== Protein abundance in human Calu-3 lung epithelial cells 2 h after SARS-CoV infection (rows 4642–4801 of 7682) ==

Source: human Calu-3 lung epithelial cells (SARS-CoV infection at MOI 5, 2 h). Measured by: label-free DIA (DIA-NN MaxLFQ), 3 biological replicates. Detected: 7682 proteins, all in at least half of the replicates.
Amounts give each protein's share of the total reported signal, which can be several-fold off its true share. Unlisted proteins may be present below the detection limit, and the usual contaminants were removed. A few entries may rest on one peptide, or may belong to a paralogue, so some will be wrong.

USP3 (Ubiquitin carboxyl-terminal hydrolase 3) [Q9Y6I4]: 17 ppm; B3GAT3 (Galactosylgalactosylxylosylprotein 3-beta-glucuronosyltransferase 3) [O94766]: 17 ppm; ECSIT (Evolutionarily conserved signaling intermediate in Toll pathway, mitochondrial) [Q9BQ95]: 17 ppm; CUL4A (Cullin-4A) [Q13619]: 17 ppm; PI4K2B (Phosphatidylinositol 4-kinase type 2-beta) [Q8TCG2]: 17 ppm; AFG2B (ATPase family gene 2 protein homolog B) [Q9BVQ7]: 17 ppm; PHF10 (PHD finger protein 10) [Q8WUB8]: 17 ppm; MBD1 (Methyl-CpG-binding domain protein 1) [Q9UIS9]: 17 ppm; CNOT8 (CCR4-NOT transcription complex subunit 8) [Q9UFF9]: 17 ppm; SELENBP1 (Methanethiol oxidase) [Q13228]: 17 ppm; RIPK2 (Receptor-interacting serine/threonine-protein kinase 2) [O43353]: 17 ppm; RAD1 (Cell cycle checkpoint protein RAD1) [O60671]: 17 ppm; SLC38A2 (Sodium-coupled neutral amino acid symporter 2) [Q96QD8]: 17 ppm; ZNF283 (Zinc finger protein 283) [Q8N7M2]: 17 ppm; GPS2 (G protein pathway suppressor 2) [Q13227]: 17 ppm; ARFIP2 (Arfaptin-2) [P53365]: 17 ppm; METTL9 (Protein-L-histidine N-pros-methyltransferase) [Q9H1A3]: 17 ppm; CDC42BPG (Serine/threonine-protein kinase MRCK gamma) [Q6DT37]: 17 ppm.
CCNC (Cyclin-C) [P24863]: 17 ppm; RNF121 (E3 ubiquitin ligase RNF121) [Q9H920]: 17 ppm; MCEE (Methylmalonyl-CoA epimerase, mitochondrial) [Q96PE7]: 17 ppm; WLS (Protein wntless homolog) [Q5T9L3]: 17 ppm; WDHD1 (WD repeat and HMG-box DNA-binding protein 1) [O75717]: 17 ppm; DENND3 (DENN domain-containing protein 3) [A2RUS2]: 17 ppm; MTMR6 (Phosphatidylinositol-3,5-bisphosphate 3-phosphatase MTMR6) [Q9Y217]: 17 ppm; ATRX (Transcriptional regulator ATRX) [P46100]: 17 ppm; DOLPP1 (Dolichyldiphosphatase 1) [Q86YN1]: 17 ppm; PANK4 (4'-phosphopantetheine phosphatase) [Q9NVE7]: 17 ppm; CFLAR (CASP8 and FADD-like apoptosis regulator) [O15519]: 17 ppm; FBXO38 (F-box only protein 38) [Q6PIJ6]: 17 ppm; SMPDL3B (Acid sphingomyelinase-like phosphodiesterase 3b) [Q92485]: 17 ppm; SNAPIN (SNARE-associated protein Snapin) [O95295]: 17 ppm; COX14 (Cytochrome c oxidase assembly protein COX14) [Q96I36]: 17 ppm; MBD3 (Methyl-CpG-binding domain protein 3) [O95983]: 17 ppm; SLC25A46 (Mitochondrial outer membrane protein SLC25A46) [Q96AG3]: 17 ppm; SLC39A1 (Zinc transporter ZIP1) [Q9NY26]: 17 ppm.
ORC5 (Origin recognition complex subunit 5) [O43913]: 17 ppm; ZNF24 (Zinc finger protein 24) [P17028]: 17 ppm; AKT1 (RAC-alpha serine/threonine-protein kinase) [P31749]: 17 ppm; BIRC6 (Dual E2 ubiquitin-conjugating enzyme/E3 ubiquitin-protein ligase BIRC6) [Q9NR09]: 17 ppm; ICA1 (Islet cell autoantigen 1) [Q05084]: 17 ppm; QNG1 (Queuosine 5'-phosphate N-glycosylase/hydrolase) [Q5T6V5]: 17 ppm; INTS9 (Integrator complex subunit 9) [Q9NV88]: 17 ppm; TDRD7 (Tudor domain-containing protein 7) [Q8NHU6]: 17 ppm; PHACTR4 (Phosphatase and actin regulator 4) [Q8IZ21]: 17 ppm; ATPAF2 (ATP synthase mitochondrial F1 complex assembly factor 2) [Q8N5M1]: 17 ppm; MYOM1 (Myomesin-1) [P52179]: 17 ppm; SPAST (Spastin) [Q9UBP0]: 17 ppm; CAMSAP1 (Calmodulin-regulated spectrin-associated protein 1) [Q5T5Y3]: 17 ppm; KNTC1 (Kinetochore-associated protein 1) [P50748]: 17 ppm; FAM89A (Protein FAM89A) [Q96GI7]: 17 ppm; MYO15B (Unconventional myosin-XVB) [Q96JP2]: 17 ppm; TXNRD2 (Thioredoxin reductase 2, mitochondrial) [Q9NNW7]: 17 ppm; MAP3K11 (Mitogen-activated protein kinase kinase kinase 11) [Q16584]: 17 ppm.
ETNK1 (Ethanolamine kinase 1) [Q9HBU6]: 17 ppm; RB1 (Retinoblastoma-associated protein) [P06400]: 17 ppm; SRCAP (Helicase SRCAP) [Q6ZRS2]: 17 ppm; ATG4B (Cysteine protease ATG4B) [Q9Y4P1]: 17 ppm; VTI1B (Vesicle transport through interaction with t-SNAREs homolog 1B) [Q9UEU0]: 17 ppm; IMPA2 (Inositol monophosphatase 2) [O14732]: 17 ppm; PEX5 (Peroxisomal targeting signal 1 receptor) [P50542]: 17 ppm; POM121C (Nuclear envelope pore membrane protein POM 121C) [A8CG34]: 17 ppm, found in 2 of 3; EHMT2 (Histone-lysine N-methyltransferase EHMT2) [Q96KQ7]: 17 ppm; LRRC14 (Leucine-rich repeat-containing protein 14) [Q15048]: 17 ppm; TFCP2 (Alpha-globin transcription factor CP2) [Q12800]: 17 ppm; ZMAT2 (Zinc finger matrin-type protein 2) [Q96NC0]: 17 ppm; ERF (ETS domain-containing transcription factor ERF) [P50548]: 17 ppm; SURF2 (Surfeit locus protein 2) [Q15527]: 17 ppm; PARL (Presenilin-associated rhomboid-like protein, mitochondrial) [Q9H300]: 17 ppm; DPH1 (2-(3-amino-3-carboxypropyl)histidine synthase subunit 1) [Q9BZG8]: 17 ppm; CDHR4 (Cadherin-related family member 4) [A6H8M9]: 16 ppm; CPNE4 (Copine-4) [Q96A23]: 16 ppm.
PHRF1 (PHD and RING finger domain-containing protein 1) [Q9P1Y6]: 16 ppm; ACAD10 (Acyl-CoA dehydrogenase family member 10) [Q6JQN1]: 16 ppm; TRAPPC6B (Trafficking protein particle complex subunit 6B) [Q86SZ2]: 16 ppm; HIF1AN (Hypoxia-inducible factor 1-alpha inhibitor) [Q9NWT6]: 16 ppm; DLG3 (Disks large homolog 3) [Q92796]: 16 ppm; SYNGR1 (Synaptogyrin-1) [O43759]: 16 ppm; NRF1 (Nuclear respiratory factor 1) [Q16656]: 16 ppm; AKAP1 (A-kinase anchor protein 1, mitochondrial) [Q92667]: 16 ppm; TAB1 (TGF-beta-activated kinase 1 and MAP3K7-binding protein 1) [Q15750]: 16 ppm; EIF4E2 (Eukaryotic translation initiation factor 4E type 2) [O60573]: 16 ppm; KIAA1257 (Cilia and flagella associated protein 92 (putative)) [A0A2R8YFM9]: 16 ppm; KAT7 (Histone acetyltransferase KAT7) [O95251]: 16 ppm; SGTB (Small glutamine-rich tetratricopeptide repeat-containing protein beta) [Q96EQ0]: 16 ppm; CCNY (Cyclin-Y) [Q8ND76]: 16 ppm; COX17 (Cytochrome c oxidase copper chaperone) [Q14061]: 16 ppm, found in 2 of 3; FOXP4 (Forkhead box protein P4) [Q8IVH2]: 16 ppm; SUDS3 (Sin3 histone deacetylase corepressor complex component SDS3) [Q9H7L9]: 16 ppm; TIMM8B (Mitochondrial import inner membrane translocase subunit Tim8 B) [Q9Y5J9]: 16 ppm.
TPX2 (Targeting protein for Xklp2) [Q9ULW0]: 16 ppm; PRKAB1 (5'-AMP-activated protein kinase subunit beta-1) [Q9Y478]: 16 ppm; SOS1 (Son of sevenless homolog 1) [Q07889]: 16 ppm; AFF4 (AF4/FMR2 family member 4) [Q9UHB7]: 16 ppm; LGALS8 (Galectin-8) [O00214]: 16 ppm; FRG1 (Protein FRG1) [Q14331]: 16 ppm; NBEAL1 (Neurobeachin-like protein 1) [Q6ZS30]: 16 ppm; ASCC1 (Activating signal cointegrator 1 complex subunit 1) [Q8N9N2]: 16 ppm; CUTC (Copper homeostasis protein cutC homolog) [Q9NTM9]: 16 ppm; DIP2B (Disco-interacting protein 2 homolog B) [Q9P265]: 16 ppm; ARHGAP5 (Rho GTPase-activating protein 5) [Q13017]: 16 ppm; NSD3 (Histone-lysine N-methyltransferase NSD3) [Q9BZ95]: 16 ppm; CMTR2 (Cap-specific mRNA (nucleoside-2'-O-)-methyltransferase 2) [Q8IYT2]: 16 ppm; GMEB2 (Glucocorticoid modulatory element-binding protein 2) [Q9UKD1]: 16 ppm; GPAT4 (Glycerol-3-phosphate acyltransferase 4) [Q86UL3]: 16 ppm; SPECC1 (Cytospin-B) [Q5M775]: 16 ppm; GNPTG (N-acetylglucosamine-1-phosphotransferase subunit gamma) [Q9UJJ9]: 16 ppm; SMG1 (Serine/threonine-protein kinase SMG1) [Q96Q15]: 16 ppm.
PDCD2L (Programmed cell death protein 2-like) [Q9BRP1]: 16 ppm; CBLL1 (E3 ubiquitin-protein ligase Hakai) [Q75N03]: 16 ppm; SUPT7L (STAGA complex 65 subunit gamma) [O94864]: 16 ppm; RAB43 (Ras-related protein Rab-43) [Q86YS6]: 16 ppm; VEZT (Vezatin) [Q9HBM0]: 16 ppm; SERINC3 (Serine incorporator 3) [Q13530]: 16 ppm; UBAC1 (Ubiquitin-associated domain-containing protein 1) [Q9BSL1]: 16 ppm; SESTD1 (SEC14 domain and spectrin repeat-containing protein 1) [Q86VW0]: 16 ppm; ARHGAP26 (Rho GTPase-activating protein 26) [Q9UNA1]: 16 ppm; SNX11 (Sorting nexin-11) [Q9Y5W9]: 16 ppm; INTS1 (Integrator complex subunit 1) [Q8N201]: 16 ppm; GDAP2 (Ganglioside-induced differentiation-associated protein 2) [Q9NXN4]: 16 ppm; AMDHD2 (N-acetylglucosamine-6-phosphate deacetylase) [Q9Y303]: 16 ppm; FXR2 (RNA-binding protein FXR2) [P51116]: 16 ppm; CNOT4 (CCR4-NOT transcription complex subunit 4) [O95628]: 16 ppm; SDR39U1 (Epimerase family protein SDR39U1) [Q9NRG7]: 16 ppm; URI1 (Unconventional prefoldin RPB5 interactor 1) [O94763]: 16 ppm; SLC9A8 (Sodium/hydrogen exchanger 8) [Q9Y2E8]: 16 ppm.
TRIM56 (E3 ubiquitin-protein ligase TRIM56) [Q9BRZ2]: 16 ppm; BCAM (Basal cell adhesion molecule) [P50895]: 16 ppm; OTUD6B (Deubiquitinase OTUD6B) [Q8N6M0]: 16 ppm; AGO1 (Protein argonaute-1) [Q9UL18]: 16 ppm; CRTC2 (CREB-regulated transcription coactivator 2) [Q53ET0]: 16 ppm; STX10 (Syntaxin-10) [O60499]: 16 ppm; RMND5A (E3 ubiquitin-protein transferase RMND5A) [Q9H871]: 16 ppm; IFI44 (Interferon-induced protein 44) [Q8TCB0]: 16 ppm; PRC1 (Protein regulator of cytokinesis 1) [O43663]: 16 ppm; GRB10 (Growth factor receptor-bound protein 10) [Q13322]: 16 ppm; TMEM184C (Transmembrane protein 184C) [Q9NVA4]: 16 ppm; DPH2 (2-(3-amino-3-carboxypropyl)histidine synthase subunit 2) [Q9BQC3]: 16 ppm; ATM (Serine-protein kinase ATM) [Q13315]: 16 ppm; DDX59 (Probable ATP-dependent RNA helicase DDX59) [Q5T1V6]: 16 ppm; IFI30 (Gamma-interferon-inducible lysosomal thiol reductase) [P13284]: 16 ppm; GSDME (Gasdermin-E) [O60443]: 16 ppm; MED29 (Mediator of RNA polymerase II transcription subunit 29) [Q9NX70]: 16 ppm; COMMD8 (COMM domain-containing protein 8) [Q9NX08]: 16 ppm.
DGKQ (Diacylglycerol kinase theta) [P52824]: 16 ppm, found in 2 of 3; BAG4 (BAG family molecular chaperone regulator 4) [O95429]: 16 ppm; USF1 (Upstream stimulatory factor 1) [P22415]: 16 ppm; CTDP1 (RNA polymerase II subunit A C-terminal domain phosphatase) [Q9Y5B0]: 16 ppm; ISCA2 (Iron-sulfur cluster assembly 2 homolog, mitochondrial) [Q86U28]: 16 ppm; SLC38A1 (Sodium-coupled neutral amino acid symporter 1) [Q9H2H9]: 16 ppm; PPM1M (Protein phosphatase 1M) [Q96MI6]: 16 ppm; VPS26B (Vacuolar protein sorting-associated protein 26B) [Q4G0F5]: 16 ppm; PKP4 (Plakophilin-4) [Q99569]: 16 ppm; NHLRC3 (NHL repeat-containing protein 3) [Q5JS37]: 16 ppm; MED27 (Mediator of RNA polymerase II transcription subunit 27) [Q6P2C8]: 16 ppm; DNAJA4 (DnaJ homolog subfamily A member 4) [Q8WW22]: 16 ppm; IMPACT (Protein IMPACT) [Q9P2X3]: 16 ppm; SRA1 (Steroid receptor RNA activator 1) [Q9HD15]: 16 ppm; QSOX2 (Sulfhydryl oxidase 2) [Q6ZRP7]: 16 ppm; AGR3 (Anterior gradient protein 3) [Q8TD06]: 16 ppm.